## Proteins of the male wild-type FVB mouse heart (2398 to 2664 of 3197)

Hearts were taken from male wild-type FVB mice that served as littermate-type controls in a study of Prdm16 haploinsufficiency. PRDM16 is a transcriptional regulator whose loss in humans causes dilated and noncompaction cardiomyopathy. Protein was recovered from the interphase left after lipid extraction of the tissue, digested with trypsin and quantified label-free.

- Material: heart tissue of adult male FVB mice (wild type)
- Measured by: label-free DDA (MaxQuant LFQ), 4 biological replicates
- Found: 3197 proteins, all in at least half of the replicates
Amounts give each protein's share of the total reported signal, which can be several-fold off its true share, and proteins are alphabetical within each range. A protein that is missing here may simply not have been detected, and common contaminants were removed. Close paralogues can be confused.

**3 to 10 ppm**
Aars2 (Alanine--tRNA ligase, mitochondrial); Acbd3 (Golgi resident protein GCP60); Adprs (ADP-ribosylhydrolase ARH3); Ahsp (Alpha-hemoglobin-stabilizing protein); Akap6 (A-kinase anchor protein 6); Akt2/Akt3 (RAC-beta serine/threonine-protein kinase); Anapc1 (Anaphase-promoting complex subunit 1); Ap3b1 (AP-3 complex subunit beta-1); Arf4 (ADP-ribosylation factor 4); Arf5 (ADP-ribosylation factor 5); Arfgap1 (ADP-ribosylation factor GTPase-activating protein 1); Arhgdib (Rho GDP-dissociation inhibitor 2); Arih1 (E3 ubiquitin-protein ligase ARIH1); Armc1 (Armadillo repeat-containing protein 1); Arpc5l (Actin-related protein 2/3 complex subunit 5-like protein); Arpp19 (cAMP-regulated phosphoprotein 19); Arvcf (Splicing regulator ARVCF); Atg3 (Ubiquitin-like-conjugating enzyme ATG3); Atg5 (Autophagy protein 5); Atp6v1h (V-type proton ATPase subunit H); Brcc3 (Lys-63-specific deubiquitinase BRCC36); Brox (BRO1 domain-containing protein BROX); C1qb (Complement C1q subcomponent subunit B); C8g (Complement component C8 gamma chain); Cab39 (Calcium-binding protein 39); Cacnb2 (Voltage-dependent L-type calcium channel subunit beta-2); Calcrl (Calcitonin gene-related peptide type 1 receptor); Caskin2 (Caskin-2).
Cbx5 (Chromobox protein homolog 5); Ccny (Cyclin-Y); Cdkn1b (Cyclin-dependent kinase inhibitor 1B); CEFIP (Cardiac-enriched FHL2-interacting protein); Cenpv (Centromere protein V); Ces1b (Carboxylic ester hydrolase); Chchd7 (Coiled-coil-helix-coiled-coil-helix domain-containing protein 7); Chordc1 (Cysteine and histidine-rich domain-containing protein 1); Chtop (Chromatin target of PRMT1 protein); Cnp (2',3'-cyclic-nucleotide 3'-phosphodiesterase); Cntln (Centlein); Col6a5 (Collagen alpha-5(VI) chain); Coq10b (Coenzyme Q-binding protein COQ10 homolog B, mitochondrial); Cox18 (Cytochrome c oxidase assembly protein COX18, mitochondrial); Cox6a2 (Cytochrome c oxidase subunit 6A2, mitochondrial); Cpq (Carboxypeptidase Q); Cstb (Cystatin-B); Cygb (Cytoglobin); Cyp2b10 (Cytochrome P450 2B10); Cyp2d22 (Cytochrome P450); Cyp4b1 (Cytochrome P450 4B1); Cyth1 (Cytohesin-1); Daam1 (Disheveled-associated activator of morphogenesis 1); Dcps (m7GpppX diphosphatase); Ddi2 (Protein DDI1 homolog 2); Ddx3y (ATP-dependent RNA helicase DDX3Y); Dhx15 (ATP-dependent RNA helicase DHX15); Dhx30 (ATP-dependent RNA helicase DHX30).
Dnajc4 (DnaJ homolog subfamily C member 4); Dpp3 (Dipeptidyl peptidase 3); Dpp9 (Dipeptidyl peptidase 9); Dtd2 (D-aminoacyl-tRNA deacylase 2); Ecm1 (Extracellular matrix protein 1); Egln1 (Egl nine homolog 1); Ehd3 (EH domain-containing protein 3); Eif2b2 (Translation initiation factor eIF2B subunit beta); Eif3m (Eukaryotic translation initiation factor 3 subunit M); Eln (Elastin); Elp4 (Elongator complex protein 4); Emc1 (ER membrane protein complex subunit 1); Emc7 (Endoplasmic reticulum membrane protein complex subunit 7); Emc8 (ER membrane protein complex subunit 8); Eng (Endoglin); Epb41l3 (Band 4.1-like protein 3); Epm2a (Laforin); Epn3 (Epsin-3); Esyt2 (Extended synaptotagmin-2); Ewsr1 (RNA-binding protein EWS); Exoc8 (Exocyst complex component 8); F10 (Coagulation factor X); Fam120c (Constitutive coactivator of PPAR-gamma-like protein 2); Fam234a (Protein FAM234A); Fermt3 (Fermitin family homolog 3); G3bp2 (Ras GTPase-activating protein-binding protein 2); Git2 (ARF GTPase-activating protein GIT2); Glrx5 (Glutaredoxin-related protein 5, mitochondrial).
Glyr1 (Cytokine-like nuclear factor N-PAC); Gmppb (Mannose-1-phosphate guanylyltransferase catalytic subunit beta); Gnao1 (Guanine nucleotide-binding protein G(o) subunit alpha); Gnl1 (Guanine nucleotide-binding protein-like 1); Gnpda1 (Glucosamine-6-phosphate deaminase 1); Golga1 (Golgin subfamily A member 1); Gp1ba (Platelet glycoprotein Ib alpha chain); Gpam (Glycerol-3-phosphate acyltransferase 1, mitochondrial); Gpld1 (Phosphatidylinositol-glycan-specific phospholipase D); Gpt2 (Alanine aminotransferase 2); Grcc10 (Protein C10); Grk6/Grk5 (G protein-coupled receptor kinase 6); Gstm4 (Glutathione S-transferase Mu 4); Gstt1 (Glutathione S-transferase theta-1); Gtpbp1 (GTP-binding protein 1); Gucy1b1 (Guanylate cyclase soluble subunit beta-1); Gvin1 (Interferon-induced very large GTPase 1); Hcfc1 (Host cell factor 1); Hectd3 (E3 ubiquitin-protein ligase HECTD3); Hprt1 (Hypoxanthine-guanine phosphoribosyltransferase); Hsd11b1 (11-beta-hydroxysteroid dehydrogenase 1); Htatip2 (Protein HTATIP2); Ifi35 (Interferon-induced 35 kDa protein homolog); Igkv1-110 (Ig kappa chain V-II region 26-10); Ilvbl (2-hydroxyacyl-CoA lyase 2); Inpp1 (Inositol polyphosphate 1-phosphatase); Itih5 (Inter-alpha-trypsin inhibitor heavy chain H5); Jph1 (Junctophilin-1).
Kif13b (Kinesin-like protein); Lcmt1 (Leucine carboxyl methyltransferase 1); Limd1 (LIM domain-containing protein 1); Lman1 (Protein ERGIC-53); Lpcat3 (Lysophospholipid acyltransferase 5); Lpgat1 (Acyl-CoA:lysophosphatidylglycerol acyltransferase 1); Lrba (Lipopolysaccharide-responsive and beige-like anchor protein); Lrrc1 (Leucine-rich repeat-containing protein 1); Lrrc40 (Leucine-rich repeat-containing protein 40); Lyn (Tyrosine-protein kinase Lyn); Lypla2 (Acyl-protein thioesterase 2); Lyrm4 (LYR motif-containing protein 4); Lztfl1 (Leucine zipper transcription factor-like protein 1); Man2c1 (Alpha-mannosidase 2C1); Map1b (Microtubule-associated protein 1B); Mapk8ip3 (C-Jun-amino-terminal kinase-interacting protein 3); Marchf5 (E3 ubiquitin-protein ligase MARCHF5); Mark3 (MAP/microtubule affinity-regulating kinase 3); Mfn2 (Mitofusin-2); Mib1 (E3 ubiquitin-protein ligase MIB1); Mical3 ([F-actin]-monooxygenase MICAL3); Mmgt1 (ER membrane protein complex subunit 5); Mrpl24 (Large ribosomal subunit protein uL24m); Mrpl32 (Large ribosomal subunit protein bL32m); Mrpl44 (Large ribosomal subunit protein mL44); Mrps15 (Small ribosomal subunit protein uS15m); Mrps18c (Small ribosomal subunit protein bS18m); Mtg1 (Mitochondrial ribosome-associated GTPase 1).
Mto1 (5-taurinomethyluridine-[tRNA] synthase subunit MTO1, mitochondrial); Myadm (Myeloid-associated differentiation marker); Myg1 (MYG1 exonuclease); Myo1b (Unconventional myosin-Ib); Naa25 (N-alpha-acetyltransferase 25, NatB auxiliary subunit); Naa50 (N-alpha-acetyltransferase 50); Naga (Alpha-N-acetylgalactosaminidase); Nagk (N-acetyl-D-glucosamine kinase); Nans (N-acetylneuraminate-9-phosphate synthase); Ncdn (Neurochondrin); Nckap1 (Nck-associated protein 1); Nde1/Ndel1 (Nuclear distribution protein nudE homolog 1); Ndufaf7 (Protein arginine methyltransferase NDUFAF7, mitochondrial); Nfkb1 (Nuclear factor NF-kappa-B p105 subunit); Ngly1 (Peptide-N(4)-(N-acetyl-beta-glucosaminyl)asparagine amidase); Nhp2 (H/ACA ribonucleoprotein complex subunit 2); Nif3l1 (NIF3-like protein 1); Nkiras2 (NF-kappa-B inhibitor-interacting Ras-like protein 2); Nop58 (Nucleolar protein 58); Nrp1 (Neuropilin-1); Nup153 (Nuclear pore complex protein Nup153); Nup35 (Nucleoporin NUP35); Nup62 (Nuclear pore glycoprotein p62); Ociad2 (OCIA domain-containing protein 2); Odf2 (Outer dense fiber protein 2); Oga (Protein O-GlcNAcase); Osbpl1a (Oxysterol-binding protein-related protein 1); Osbpl3 (Oxysterol-binding protein-related protein 3).
Pabpn1 (Polyadenylate-binding protein 2); Pclo (Protein piccolo); Pepd (Xaa-Pro dipeptidase); Pgam5 (Serine/threonine-protein phosphatase PGAM5, mitochondrial); Pgm2 (Phosphopentomutase); Phkg1 (Phosphorylase b kinase gamma catalytic chain, skeletal muscle/heart isoform); Pip4k2b (Phosphatidylinositol 5-phosphate 4-kinase type-2 beta); Pip4k2c (Phosphatidylinositol 5-phosphate 4-kinase type-2 gamma); Pkn1 (Serine/threonine-protein kinase N1); Pkp4 (Plakophilin-4); Plcb3 (1-phosphatidylinositol 4,5-bisphosphate phosphodiesterase beta-3); Plcg1 (1-phosphatidylinositol 4,5-bisphosphate phosphodiesterase gamma-1); Plekha6 (Pleckstrin homology domain-containing family A member 6); Poldip3 (Polymerase delta-interacting protein 3); Polr2m (Polymerase (RNA) II (DNA directed) polypeptide M); Ppp6r2 (Serine/threonine-protein phosphatase 6 regulatory subunit 2); Prdx4 (Peroxiredoxin-4); Prkra (Interferon-inducible double-stranded RNA-dependent protein kinase activator A); Prmt5 (Protein arginine N-methyltransferase 5); Prpsap1 (Phosphoribosyl pyrophosphate synthase-associated protein 1); Prrc2a (Protein PRRC2A); Prune2 (Protein prune homolog 2); Pspc1 (Paraspeckle component 1); Ptma (Prothymosin alpha); Pts (6-pyruvoyl tetrahydrobiopterin synthase); Puf60 (Poly(U)-binding-splicing factor PUF60); Q91V76 (Ester hydrolase C11orf54 homolog); Rab35 (Ras-related protein Rab-35).
Rab3gap1 (Rab3 GTPase-activating protein catalytic subunit); Rasa3 (Ras GTPase-activating protein 3); Rcsd1 (CapZ-interacting protein); Rhog (Rho-related GTP-binding protein RhoG); Rnaset2b/Rnaset2a (Ribonuclease T2-B); Rnf123 (E3 ubiquitin-protein ligase RNF123); Rnpep (Aminopeptidase B); Rpl28 (Large ribosomal subunit protein eL28); Rpl30 (Large ribosomal subunit protein eL30); Rps6ka3 (Ribosomal protein S6 kinase alpha-3); Rraga/Rragb (Ras-related GTP-binding protein A); Sbds (Ribosome maturation protein SBDS); Sec63 (Translocation protein SEC63 homolog); Sephs1 (Selenide, water dikinase 1); Septin9 (Septin-9); Serpina3n (Serine protease inhibitor A3N); Serpina6 (Corticosteroid-binding globulin); Setd3 (Actin-histidine N-methyltransferase); Setd7 (Histone-lysine N-methyltransferase SETD7); Sf3b3 (Splicing factor 3B subunit 3); Slain2 (SLAIN motif-containing protein 2); Slc25a29 (Mitochondrial basic amino acids transporter); Slc3a2 (Amino acid transporter heavy chain SLC3A2); Slk (STE20-like serine/threonine-protein kinase); Smap2 (Stromal membrane-associated protein 2); Smarcc2 (SWI/SNF complex subunit SMARCC2); Smtn (Smoothelin); Snap29 (Synaptosomal-associated protein 29).
Snx27 (Sorting nexin-27); Sparc (SPARC); Spart (Spartin); Spcs1 (Signal peptidase complex subunit 1); Sqstm1 (Sequestosome-1); Stam (Signal transducing adapter molecule 1); Steap4 (Metalloreductase STEAP4); Stk39 (STE20/SPS1-related proline-alanine-rich protein kinase); Stx8 (Syntaxin-8); Stxbp1 (Syntaxin-binding protein 1); Tap1 (Antigen peptide transporter 1); Tatdn1 (Deoxyribonuclease TATDN1); Tfg (TFG protein); Tfrc (Transferrin receptor protein 1); Timm10b (Mitochondrial import inner membrane translocase subunit Tim10 B); Timm29 (Mitochondrial import inner membrane translocase subunit Tim29); Tmed2 (Transmembrane emp24 domain-containing protein 2); Tmed9 (Transmembrane emp24 domain-containing protein 9); Tmem109 (Voltage-gated monoatomic cation channel TMEM109); Tmem161a (Transmembrane protein 161A); Tmem177 (Transmembrane protein 177); Triobp (TRIO and F-actin-binding protein); Trip6 (Thyroid receptor-interacting protein 6); Tstd3 (Thiosulfate sulfurtransferase/rhodanese-like domain-containing protein 3); Ttc19 (Tetratricopeptide repeat protein 19, mitochondrial); Ttll12 (Tubulin--tyrosine ligase-like protein 12); Tuba3a (Tubulin alpha-3 chain); Tubb3 (Tubulin beta-3 chain).
Txnrd3 (Thioredoxin reductase 3); Uap1l1 (UDP-N-acetylhexosamine pyrophosphorylase-like protein 1); Ube4a (Ubiquitin conjugation factor E4 A); Ubfd1 (Ubiquitin domain-containing protein UBFD1); Usp10 (Ubiquitin carboxyl-terminal hydrolase 10); Usp28 (Ubiquitin carboxyl-terminal hydrolase 28); Vars2 (Valine--tRNA ligase, mitochondrial); Vldlr (Very low-density lipoprotein receptor); Vps33b (Vacuolar protein sorting-associated protein 33B); Vps52 (Vacuolar protein sorting-associated protein 52 homolog); Wbp2 (WW domain-binding protein 2); Wdr44 (WD repeat-containing protein 44); Xpo7 (Exportin-7); Yes1 (Tyrosine-protein kinase Yes); Ykt6 (Synaptobrevin homolog YKT6).